## Polar metabolite changes in human U2OS cells 8 hours after synthetic PERK activation

U2OS osteosarcoma cells expressing a PERK kinase that dimerizes in response to AP20187 were treated for 8 hours, or with vehicle as a control. PERK activation phosphorylates eIF2α and triggers the integrated stress response, whose transcriptional arm is led by ATF4. These cells have normal ATF4.

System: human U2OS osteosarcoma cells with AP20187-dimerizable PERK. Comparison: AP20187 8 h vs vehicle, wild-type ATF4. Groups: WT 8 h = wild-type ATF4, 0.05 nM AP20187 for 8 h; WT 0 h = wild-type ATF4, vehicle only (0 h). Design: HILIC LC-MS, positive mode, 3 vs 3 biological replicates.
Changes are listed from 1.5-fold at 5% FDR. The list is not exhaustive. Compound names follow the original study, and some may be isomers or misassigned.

Of 139 compounds compared, 10 were higher and 2 lower in “WT 8 h” than in “WT 0 h”.

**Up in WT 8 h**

| Name | Fold | Same direction in |
| --- | --- | --- |
| N2-Acetyllysine | 3.3x | 3/3 |
| Phosphoethanolamine | 2.2x | 3/3 |
| 4-Hydroxyproline | 1.9x | 3/3 |
| gamma-Glutamylcysteine | 1.8x | 3/3 |
| Choline | 1.7x | 3/3 |
| CDP-ethanolamine | 1.7x | 3/3 |
| Inosine | 1.5x | 3/3 |
| Phosphoserine | 1.5x | 3/3 |
| Cysteinesulfinic acid | 1.5x | 3/3 |
| Glycerol 3-phosphate | 1.5x | 3/3 |

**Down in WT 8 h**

| Metabolite | Fold | Same direction in |
| --- | --- | --- |
| Glyceraldehyde 3-phosphate | 1.6x | 3/3 |
| Phosphoenolpyruvic acid | 1.5x | 3/3 |

Phosphoethanolamine, CDP-ethanolamine, choline and glycerol 3-phosphate all rise. These are head-group and backbone precursors of phospholipid synthesis through the Kennedy pathway. gamma-Glutamylcysteine, the precursor of glutathione, also increases.